Mus musculus Isyna1 (Inositol-3-phosphate synthase 1) (entries 1 to 216 of 432)

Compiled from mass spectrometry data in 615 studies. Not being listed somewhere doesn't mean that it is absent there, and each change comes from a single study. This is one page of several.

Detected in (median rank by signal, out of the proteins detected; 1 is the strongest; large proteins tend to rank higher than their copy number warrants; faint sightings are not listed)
  blood myeloid cells: #86 of 6000 (1 study)
  blastocyst: #87 of 4200 (5 studies, 50 to 330)
  round spermatids: #180 of 6100 (2 studies, 160 to 210)
  morula: #120 of 2400 (4 studies, 84 to 140)
  testis: #180 of 4800 (10 studies, middle half 150 to 380)
  germinal vesicle oocytes: #200 of 3800 (2 studies, 140 to 260)
  BMA3.1A7 cells: #250 of 5500 (1 study)
  MII oocytes: #240 of 5200 (3 studies, 160 to 970)
  oocytes and preimplantation embryos: #200 of 2600 (1 study)
  circle of Willis: #260 of 4000 (1 study)
  colon (Mus musculus with Citrobacter rodentium): #300 of 4700 (1 study)
  J774A.1 cells: #340 of 5900 (1 study)
  8-cell embryo: #200 of 1900 (4 studies, 130 to 280)
  spermatocytes: #380 of 7000 (1 study)
  immortalized bone marrow-derived macrophages: #360 of 5100 (3 studies, 220 to 710)
  pancreatic epithelial cells: #370 of 5400 (1 study)
  4-cell embryo: #230 of 1700 (4 studies, 150 to 310)
  glomeruli: #550 of 9700 (1 study)
  embryo: #440 of 5400 (2 studies, 290 to 590)
  IMG microglial cells: #540 of 7700 (2 studies, 520 to 560)
  ovary: #530 of 6900 (2 studies, 350 to 720)
  activated B cells: #570 of 7800 (2 studies, 540 to 600)
  kidney glomerulus: #610 of 8800 (1 study)
  late 2-cell embryo: #470 of 5200 (2 studies, 140 to 800)
  metaphase II oocytes: #270 of 1600 (1 study)
  spermatogonia: #510 of 5900 (2 studies, 210 to 810)
  MutuDC cells: #540 of 6400 (1 study)
  1-cell embryo: #300 of 2000 (2 studies, 290 to 320)
  mesangial cells: #410 of 3500 (1 study)
  late 1-cell embryo: #510 of 5200 (2 studies, 130 to 890)
  brain endothelial cells: #440 of 3700 (6 studies, 160 to 640)
  2-cell embryo: #310 of 1800 (2 studies, 300 to 320)
  aortic root: #370 of 2400 (1 study)
  blood progenitor cells: #710 of 8300 (1 study)
  LM3 cells: #600 of 5800 (1 study)
  N9 microglia: #640 of 6300 (1 study)
  peripheral nerve: #440 of 2900 (1 study)
  BV-2 cells: #630 of 6000 (5 studies, 410 to 780)
  distal colon: #640 of 6000 (1 study)
  leukemia stem cells: #650 of 6100 (2 studies, 490 to 810)
  cerebrospinal fluid: #360 of 1800 (5 studies, 140 to 580)
  PMJ2-R cells: #160 of 370 (1 study)
  oocytes: #390 of 2000 (7 studies, 100 to 870)
  Hoxb8 progenitor cells: #610 of 4800 (1 study)
  posterior presomitic mesoderm: #760 of 7400 (1 study)
  embryo head: #790 of 7400 (1 study)
  preCFU-E bone marrow progenitors: #620 of 4400 (1 study)
  Ba/F3 cells: #660 of 4900 (3 studies, 520 to 730)
  AML cells: #730 of 5600 (1 study)
  thoracic aorta: #870 of 7900 (1 study)
  ileum: #800 of 6100 (1 study)
  pancreas: #860 of 7000 (3 studies, 850 to 1200)
  head: #810 of 5800 (1 study)
  neuroblastoma tumor: #970 of 8200 (2 studies, 830 to 1100)
  jejunum: #790 of 5400 (3 studies, 420 to 1100)
  granulosa cells: #610 of 3200 (1 study)
  proximal colon: #840 of 5900 (1 study)
  activated CD4+ T cells: #740 of 4600 (2 studies, 560 to 920)
  anterior presomitic mesoderm: #950 of 7500 (1 study)
  RAW264.7 cells: #780 of 5100 (4 studies, 340 to 1100)
  somites: #960 of 7500 (1 study)
  intestinal organoids: #750 of 4600 (3 studies, 300 to 1200)
  immortalized macrophages: #660 of 3400 (2 studies, 480 to 850)
  cytotoxic T cells: #940 of 6600 (5 studies, 620 to 1200)
  MEF cells: #840 of 5100 (1 study)
  peritoneal macrophages: #970 of 6800 (1 study)
  ascites: #450 of 1500 (2 studies, 430 to 480)
  cochlea: #430 of 1300 (1 study)
  pancreatic cancer organoids: #860 of 5100 (1 study)
  small cell lung cancer cells: #920 of 5700 (1 study)
  forebrain: #1100 of 7600 (1 study)
  mammary tumor cells: #640 of 2800 (2 studies, 520 to 770)
  CGR8 cells: #950 of 6000 (1 study)
  hypothalamus: #960 of 6000 (7 studies, 500 to 2400)
  bone marrow inflammatory monocytes: #1000 of 6700 (1 study)
  induced regulatory T cells: #790 of 3800 (1 study)
  gastruloids: #920 of 5000 (1 study)
  full-grown oocytes: #750 of 3200 (2 studies, 330 to 1200)
  quadriceps muscle: #860 of 4000 (1 study)
  midbrain: #970 of 5100 (1 study)
  CD8+ T cells: #1100 of 6500 (14 studies, middle half 1000 to 1400)
  hepatoma cells: #1300 of 8600 (1 study)
  colon epithelial cells: #1100 of 6800 (3 studies, 730 to 2900)
  T cells: #990 of 5100 (4 studies, 740 to 1700)
  corpus callosum: #990 of 5100 (2 studies, 660 to 1300)
  C2C12 myoblasts: #580 of 1700 (1 study)
  embryonic stem cells: #980 of 4900 (26 studies, middle half 640 to 1200)
  nucleus accumbens: #820 of 3400 (2 studies, 760 to 870)
  small intestine: #870 of 3800 (2 studies, 490 to 1200)
  Hoxb8-FL cells: #720 of 2600 (1 study)
  femur: #860 of 3700 (2 studies, 230 to 1500)
  bronchoalveolar lavage fluid: #630 of 1900 (2 studies)
  preosteoclasts: #1100 of 5600 (1 study)
  lineage-negative bone marrow cells: #920 of 4000 (1 study)
  AML12 cells: #930 of 4100 (3 studies, 860 to 1200)
  preMegE bone marrow progenitors: #960 of 4200 (1 study)
  splenic red pulp macrophages: #1200 of 6400 (1 study)
  feces (microbial community with Mus musculus): #410 of 750 (1 study)
  spleen: #1200 of 6300 (12 studies, middle half 810 to 1400)
  thymus: #1400 of 7800 (3 studies, 1100 to 1400)
  podocytes: #920 of 3500 (1 study)
  striatum: #1100 of 5400 (8 studies, middle half 920 to 1500)
  lung tumor-derived cells: #660 of 1800 (1 study)
  microglia: #1200 of 6000 (9 studies, middle half 980 to 1600)
  C2C12 cells: #1200 of 6100 (2 studies, 1000 to 1400)
  retinal progenitor cells: #1100 of 4700 (1 study)
  Neuro-2a cells: #1100 of 5200 (4 studies, 960 to 2700)
  neural progenitor cells: #1100 of 4600 (2 studies, 1000 to 1200)
  glomerulus: #1000 of 4200 (5 studies, 780 to 1500)
  iKras PDAC cells: #1100 of 5100 (1 study)
  intestine: #1200 of 6000 (4 studies, 640 to 3300)
  sperm: #1100 of 4200 (3 studies, 960 to 1100)
  forearm bone: #1300 of 6400 (1 study)
  lung fibroblasts: #1400 of 7100 (1 study)
  middle cerebral artery: #550 of 1100 (1 study)
  intestinal epithelial cells: #1400 of 7300 (1 study)
  gonadal white adipocytes: #1500 of 7600 (1 study)
  activated T cells: #820 of 2300 (1 study)
  Y1 cells: #1000 of 3400 (1 study)
  naive CD4+ T cells: #1100 of 3800 (3 studies, 700 to 1200)
  Th2 cells: #1500 of 7200 (2 studies, 1200 to 1800)
  aorta: #1100 of 4000 (4 studies, 680 to 1600)
  GT1-7 cells: #1100 of 3700 (1 study)
  RAW264.7 cells (Mus musculus with Streptococcus suis): #930 of 2800 (1 study)
  blood plasma: #860 of 2400 (1 study)
  colon crypt stem cells: #710 of 1600 (1 study)
  cultured microglia: #1500 of 7000 (1 study)
  pluripotent stem cells: #1500 of 7000 (1 study)
  T-cell blasts: #1200 of 4100 (1 study)
  fetal liver HSPCs: #1100 of 3800 (1 study)
  neural stem cells: #1400 of 6000 (2 studies, 380 to 2500)
  mast cells: #1500 of 6600 (1 study)
  peritoneal exudate cells: #1300 of 4700 (1 study)
  spleen B cells: #1400 of 5900 (2 studies, 1400 to 1500)
  CD4+ T cells: #1500 of 6600 (8 studies, middle half 1400 to 2000)
  colon: #1200 of 4400 (8 studies, middle half 1200 to 1500)
  bone marrow-derived macrophages: #1200 of 4300 (12 studies, middle half 830 to 1500)
  glomerular endothelial cells: #1200 of 4000 (1 study)
  blood basophils: #1200 of 3700 (1 study)
  pelvis: #1500 of 6100 (1 study)
  bone marrow stromal cells: #550 of 800 (1 study)
  colon absorptive progenitor cells: #800 of 1600 (1 study)
  brain: #1500 of 5700 (36 studies, middle half 1200 to 2400)
  kidney: #1400 of 5200 (24 studies, middle half 1300 to 1800)
  natural killer cells: #1400 of 4600 (2 studies, 690 to 2000)
  lung: #1600 of 6000 (16 studies, middle half 1300 to 2000)
  type II pneumocytes: #810 of 1600 (1 study)
  lung tumor: #1400 of 5000 (2 studies)
  peritoneal mast cells: #1400 of 4700 (1 study)
  cerebral cortex: #1600 of 6300 (11 studies, middle half 1600 to 1900)
  cortical astrocytes: #1700 of 6500 (1 study)
  stomach: #1800 of 7700 (3 studies, 900 to 1900)
  bone marrow monocytes: #1300 of 4100 (1 study)
  alveolar macrophages: #1300 of 4000 (1 study)
  reticulocytes: #930 of 2000 (1 study)
  spleen T cells: #1200 of 3300 (1 study)
  cortex: #1500 of 5400 (2 studies, 1300 to 1800)
  Hoxb8-derived macrophages: #1500 of 5100 (2 studies, 1300 to 1700)
  cortical GFP-negative cells: #1300 of 3900 (2 studies, 1200 to 1400)
  small intestine epithelium: #1400 of 4200 (2 studies, 980 to 1800)
  macrophages: #1600 of 5500 (2 studies, 820 to 2300)
  bone marrow: #1400 of 4400 (4 studies, 1400 to 2400)
  osteoclasts: #1300 of 3400 (1 study)
  tail tendon: #1000 of 2300 (1 study)
  colonic mucus: #840 of 1500 (1 study)
  B cells: #1800 of 6800 (2 studies, 1700 to 1900)
  cardiac outflow tract: #1700 of 6200 (1 study)
  pancreatic islets: #1900 of 7200 (4 studies, 1200 to 2300)
  small mesenteric artery: #720 of 1100 (1 study)
  C2C12 myotubes: #1600 of 5300 (2 studies, 1500 to 1800)
  3T3-L1 adipocytes: #1200 of 3000 (1 study)
  hematopoietic progenitor cells: #1800 of 6600 (1 study)
  naive CD8+ T cells: #1500 of 4700 (2 studies, 1300 to 1800)
  γδT17 cells: #1700 of 6100 (1 study)
  calvaria: #1500 of 4600 (1 study)
  bone marrow neutrophils: #1400 of 3700 (4 studies, 520 to 2100)
  KPK cells: #1400 of 3700 (1 study)
  cerebral microvessels: #1100 of 2300 (1 study)
  pericytes: #1600 of 5000 (1 study)
  bone marrow-derived dendritic cells: #1200 of 2900 (2 studies, 1000 to 1500)
  MPC3 cells: #1200 of 2500 (1 study)
  visceral adipose tissue: #1900 of 6300 (2 studies, 430 to 3300)
  cortical cultures: #1500 of 4200 (1 study)
  subcutaneous white adipose tissue: #1800 of 6100 (3 studies, 1800 to 3200)
  spinal cord macrophages: #2200 of 8400 (1 study)
  cancer-associated fibroblasts: #1800 of 5500 (1 study)
  colon enterocytes: #920 of 1500 (1 study)
  RIL-175 cells: #1000 of 1900 (1 study)
  right ventricle: #1700 of 4900 (3 studies, 330 to 2500)
  cortical projection neurons: #900 of 1400 (1 study)
  cortical cultures (Mus musculus with Human alphaherpesvirus 1): #1500 of 4100 (1 study)
  neocortex: #1800 of 5100 (1 study)
  reprogrammed hepatocytes: #1500 of 3800 (1 study)
  synovial fluid: #1100 of 2000 (1 study)
  mIMCD-3 cells: #1800 of 5100 (2 studies, 1600 to 2000)
  cecum: #1600 of 4200 (1 study)
  hippocampus: #1700 of 4900 (29 studies, middle half 1400 to 2200)
  LSK hematopoietic stem and progenitor cells: #980 of 1500 (1 study)
  sciatic nerve: #2000 of 6400 (5 studies, 480 to 2400)
  skin fibroblasts: #1800 of 5400 (1 study)
  prefrontal cortex: #1900 of 5600 (4 studies, 1800 to 2800)
  Paneth cells (Mus musculus with Salmonella enterica): #1700 of 4600 (1 study)
  brainstem: #1800 of 5000 (2 studies, 1700 to 1900)
  bone marrow-derived macrophages (Mus musculus with Mycobacterium avium): #1200 of 2100 (1 study)
  nucleus pulposus: #1700 of 4300 (1 study)
  tibialis anterior muscle: #1400 of 3000 (1 study)
  thalamus: #2400 of 8800 (1 study)
  left ventricle: #1800 of 4900 (4 studies, 330 to 2400)
  bone marrow-derived dendritic cells (Mus musculus with Murine coronavirus): #1300 of 2600 (1 study)
  lung neutrophils: #1700 of 4000 (2 studies, 1400 to 2000)
  epididymal white adipose tissue: #1900 of 4800 (5 studies, 1300 to 2400)
  Paneth cells: #1800 of 4600 (1 study)
  embryonic cerebral cortex: #2100 of 6200 (2 studies, 1800 to 2400)
  superior mesenteric artery: #1300 of 2400 (1 study)
  Hoxb8-derived neutrophils: #1700 of 3900 (1 study)
  MH22a cells: #2200 of 6300 (1 study)